# Proteome of Pseudomonas putida KT2440 with CRISPRi knockdown of PP_0368, PP_0812 and PP_4189, versus a control strain

This isoprenol-producing Pseudomonas putida KT2440 strain carries a CRISPR interference array that represses PP_0368, an acyl-CoA dehydrogenase, PP_0812, the first gene of the cytochrome bo3 ubiquinol oxidase operon, and PP_4189. It is compared with a control strain built in the same automated workflow. CRISPRi lowers transcription without deleting genes, so knockdowns can be partial.

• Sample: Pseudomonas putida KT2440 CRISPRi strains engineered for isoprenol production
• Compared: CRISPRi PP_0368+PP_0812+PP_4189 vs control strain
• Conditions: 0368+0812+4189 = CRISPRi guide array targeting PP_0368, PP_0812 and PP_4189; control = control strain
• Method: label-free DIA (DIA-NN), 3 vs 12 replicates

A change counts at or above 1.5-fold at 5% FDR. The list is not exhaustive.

Of 1867 proteins tested, 33 were higher and 82 lower in “0368+0812+4189” than in “control”.

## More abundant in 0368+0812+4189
gene,protein_id,protein,factor
pvdM,Q88F85,Dipeptidase,44×
fumC-I,Q88PA6,Fumarate hydratase class II,24×
pntAA,A0A140FVX4,proton-translocating NAD(P)(+) transhydrogenase,22×
fpvA,Q88F81,"Outer membrane ferripyoverdine receptor FpvA, TonB-dependent",11×
pvdY,Q88F54,Hydroxyproline acetylase,10×
pntB,Q88RH4,NAD(P) transhydrogenase subunit beta,7.3×
yfcH,Q88PV5,Conserved protein with NAD(P)-binding Rossmann-fold domain,6.8×
PP_3924,Q88G02,SCP2 domain-containing protein,4.5×
PP_4689,Q88DX9,"Heme/hemin ABC transporter, periplasmic heme/hemin-binding protein",4×
tonB,Q88C75,Protein TonB,3.2×
exbB,Q88C77,Biopolymer transport protein ExbB,2.9×
PP_0913,Q88PD7,Imelysin-like domain-containing protein,2.8×
PP_2144,Q88KZ5,"Transcriptional regulator, TetR family",2.6×
PP_2380,Q88KB0,Transporter,2.2×
fadA,Q88L01,3-ketoacyl-CoA thiolase,2.2×
fadB,Q88L02,Fatty acid oxidation complex subunit alpha,2.2×
PP_1246,Q88NG3,Uncharacterized protein,2.2×
PP_2792,Q88J57,DUF6285 domain-containing protein,2.2×
PP_4554,Q88EB2,Activator of Hsp90 ATPase homologue 1-like C-terminal domain-containing protein,2.1×
PP_1157,Q877U6,Acetolactate synthase,2.1×
PP_4867,Q88DF8,"Branched-chain amino acid ABC transporter, periplasmic amino acid-binding protein (BraC-like)",1.8×
mcpQ,Q88D09,Methyl-accepting chemotaxis protein McpQ,1.8×
PP_4949,Q88D78,"Peptidase, TldD/PmbA family",1.8×
PP_0909,Q88PE1,Imelysin-like domain-containing protein,1.7×
PP_4203,Q88F95,Electron transfer flavoprotein-ubiquinone oxidoreductase,1.7×
ansB,Q88K39,Glutaminase-asparaginase,1.6×
mqo2,Q88NF9,Probable malate:quinone oxidoreductase 2,1.6×
proC,Q88GE6,Pyrroline-5-carboxylate reductase,1.6×
PP_4817,Q88DK8,MaoC domain protein,1.6×
yhdW,Q88NB5,Amino-acid ABC transporter-binding protein YhdW,1.5×
ppnP,Q88F51,Pyrimidine/purine nucleoside phosphorylase,1.5×

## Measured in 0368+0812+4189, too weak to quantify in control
gene_name,accession,name,replicates_detected
pvdN,Q88F84,cysteine desulfurase,3/3
PP_3802,Q88GC2,"Cation ABC transporter, ATP-binding protein",3/3

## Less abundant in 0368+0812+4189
gene,accession,description,factor
PP_0368,Q88QW6,Acyl-CoA dehydrogenase,29×
aldB-II,Q88JG9,Aldehyde dehydrogenase,15×
emrA,Q88H16,Multidrug efflux transport system-membrane fusion protein,13×
nicB,Q88FX8,Nicotinate dehydrogenase subunit B,7.8×
PP_4856,Q88DG9,Bacterioferritin,7.1×
holB,Q88LG7,DNA polymerase III subunit delta',6.1×
pedE,Q88JH5,Quinoprotein alcohol dehydrogenase PedE,5.7×
PP_0375,Q88QV9,Prolyl oligopeptidase family protein,5×
aceA,Q88FI0,Isocitrate lyase,4.9×
lipA,Q88DM5,Lipoyl synthase,4.7×
PP_1272,Q88NE0,Multidrug efflux MFS membrane fusion protein,4.4×
PP_1658,Q88MB6,Nucleoprotein/polynucleotide-associated enzyme,4.2×
sucC,Q88FB2,Succinate--CoA ligase [ADP-forming] subunit beta,4×
quiA,Q88GZ6,Quinate dehydrogenase (Quinone),4×
pqqB,Q88QV5,Coenzyme PQQ synthesis protein B,3.9×
selA,Q88QJ8,L-seryl-tRNA(Sec) selenium transferase,3.9×
PP_1389,Q88N27,Oxaloacetate decarboxylase,3.9×
PP_0085,Q88RP4,DUF883 domain-containing protein,3.7×
pqqC,Q88QV6,Pyrroloquinoline-quinone synthase,3.7×
pqqE,Q88QV8,PqqA peptide cyclase,3.7×
PP_2666,Q88JI3,Rhodanese domain-containing protein,3.7×
PP_0581,Q88QB3,3-oxoacyl-(Acyl-carrier-protein) reductase,3.2×
sucD,Q88FB3,Succinate--CoA ligase,3.2×
PP_5458,A0A140FW08,Secreted protein,3.1×
cyoA,Q88PN7,Ubiquinol oxidase subunit 2,2.9×
pncC,Q88ME5,Nicotinamide-nucleotide amidohydrolase PncC,2.8×
bkdAB,Q88EQ1,"Branched-chain alpha-keto acid dehydrogenase complex, beta subunit",2.7×
sucA,Q88FA9,oxoglutarate dehydrogenase (succinyl-transferring),2.6×
PP_5700,A0A140FWQ2,Ribosomal subunit interface protein,2.4×
PP_2052,Q88L83,Bifunctional enzyme: sugar-phosphatase/mannitol-1-phosphate 5-dehydrogenase,2.4×
mmsB,Q88E02,3-hydroxyisobutyrate dehydrogenase,2.3×
acnA-I,Q88L24,Aconitate hydratase,2.3×
PP_3415,Q88HE5,"Transcriptional regulator, LacI family",2.3×
sucB,Q88FB0,Dihydrolipoyllysine-residue succinyltransferase component of 2-oxoglutarate dehydrogenase complex,2.2×
fadBA,Q88KS5,3-hydroxyacyl-CoA dehydrogenase type-2,2.1×
prpC,Q88KF5,Citrate synthase,2.1×
cyoB,Q88PN6,Cytochrome bo(3) ubiquinol oxidase subunit 1,2.1×
lpdG,Q88FB1,Dihydrolipoyl dehydrogenase,2.1×
PP_2233,Q88KQ7,"Hydrolase, isochorismatase family",2.1×
ygaU,Q88R76,Regulator of murein cross-linking,2×
PP_0017,Q88RW2,Transcriptional regulator,2×
PP_0763,Q88PT5,Medium-chain-fatty-acid CoA ligase,2×
mmsA-II,Q88E01,methylmalonate-semialdehyde dehydrogenase (CoA acylating),1.9×
PP_4911,Q88DB6,ABC-type transport auxiliary lipoprotein component domain-containing protein,1.9×
PP_0615,Q88Q80,"Branched-chain amino acid ABC transporter, ATP-binding protein",1.8×
nuoF,Q88FH3,NADH-quinone oxidoreductase subunit F,1.8×
ycgB,Q88QU1,Type IV piliation protein,1.8×
deaD,Q88LR1,ATP-dependent RNA helicase DeaD,1.8×
kguK,Q88HH9,2-ketogluconokinase,1.8×
PP_3127,Q88I74,Exopolysaccharide transport protein,1.8×
bktB,Q88GH0,Beta-ketothiolase BktB,1.8×
hrpA,Q88EC0,ATP-dependent helicase HrpA,1.8×
PP_0550,Q88QE4,NAD(P)-binding domain-containing protein,1.8×
chrR,Q88FF8,Quinone reductase,1.7×
rpoS,Q88ME8,RNA polymerase sigma factor RpoS,1.7×
clpA,Q88FS5,ATP-dependent serine protease,1.7×
mmsA-I,Q88Q97,methylmalonate-semialdehyde dehydrogenase (CoA acylating),1.7×
PP_2189,Q88KV0,DUF883 domain-containing protein,1.7×
PP_1503,Q88MR6,DUF4398 domain-containing protein,1.7×
PP_2309,Q88KI1,Terminase,1.6×
ycfJ,Q88PL3,Regulator of flagellation,1.6×
ilvI,Q88DY8,Acetolactate synthase,1.6×
glpK,Q88NX8,Glycerol kinase,1.6×
PP_2648,Q88JK1,Universal stress protein family,1.6×
arcB,Q88P53,"Ornithine carbamoyltransferase, catabolic",1.6×
rhlE,Q88D48,ATP-dependent RNA helicase RhlE,1.6×
ttgA,Q88N30,Probable efflux pump periplasmic linker TtgA,1.5×
hmgB,Q88E48,fumarylacetoacetase,1.5×
prpF,Q88KF3,Aconitate isomerase,1.5×
PP_1113,Q88NU1,cysteine synthase,1.5×
PP_4983,Q88D45,Tryptophan 2-monooxygenase,1.5×
PP_0088,Q88RP1,Alkanal monooxygenase,1.5×
thiC,Q88DA5,Phosphomethylpyrimidine synthase,1.5×
PP_2215,Q88KS4,Acetyl-CoA acetyltransferase,1.5×
PP_3611,Q88GV6,Uncharacterized protein,1.5×

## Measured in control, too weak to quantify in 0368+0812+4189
gene_name,protein_id,name,replicates_detected
PP_1399,Q88N17,Heme utilization protein,12/12
PP_2662,Q88JI7,Porin domain-containing protein,11/12
PP_2668,Q88JI1,"ABC efflux transporter, ATP-binding protein",12/12
agmR,Q88JI4,Glycerol metabolism activator,11/12
czcR-I,Q88RV0,Two component heavy metal response regulator,10/12
ccoN-II,Q88F44,cytochrome-c oxidase,12/12
PP_2678,Q88JH1,Hydrolase,10/12

PP_0368 fell almost 29-fold, while cyoA and the 2-oxoglutarate dehydrogenase components sucA and lpdG fell only 2- to 3-fold, consistent with partial repression. The most prominent theme is an iron-starvation response: pyoverdine siderophore proteins (pvdM, pvdY, pvdN), the ferripyoverdine receptor FpvA, TonB and ExbB rose, as did the iron-independent fumarase FumC-I. Bacterioferritin fell.